**At1g35340 (ATP-dependent protease La (LON) domain protein) in Arabidopsis thaliana [AT1G35340]**

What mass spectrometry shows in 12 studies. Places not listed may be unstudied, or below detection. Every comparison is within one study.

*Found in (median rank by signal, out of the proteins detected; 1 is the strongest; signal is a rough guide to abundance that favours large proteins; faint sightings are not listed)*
  whole plant; rank 2600 of 7300 (2 studies)
  shoot; rank 3000 of 5000 (2 studies, 2400 to 3600)
  seedling; rank 3100 of 5300 (6 studies, 1900 to 4200)

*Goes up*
  whole seedlings of Arabidopsis thaliana Col-0 grown 3 days in the dark | 24 h white light vs 0 h (etiolated) | 3x (n=3)
  whole seedlings of Arabidopsis thaliana Col-0 grown 3 days in the dark | 48 h white light vs 0 h (etiolated) | 5.9x (n=3)
  whole seedlings of Arabidopsis thaliana Col-0 grown 3 days in the dark | 72 h white light vs 0 h (etiolated) | 6.8x (n=3)
  whole seedlings of Arabidopsis thaliana Col-0 grown 3 days in the dark | 96 h white light vs 0 h (etiolated) | 7.5x (n=3)

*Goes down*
  Arabidopsis thaliana Col-0 plants | carbon starvation vs control with carbon | quantified only in control (n=4)
  Arabidopsis thaliana Col-0 plants | nitrogen starvation vs control with nitrogen | quantified only in control (n=4)
  Arabidopsis thaliana plants | carbon starvation vs control with carbon, in atg5 knockout | quantified only in atg5 control (n=4)
  Arabidopsis thaliana plants | nitrogen starvation vs control with nitrogen, in atg5 knockout | quantified only in atg5 control (n=4)
  Arabidopsis thaliana plants | nitrogen starvation vs control with nitrogen, in atg7 knockout | quantified only in atg7 control (n=4)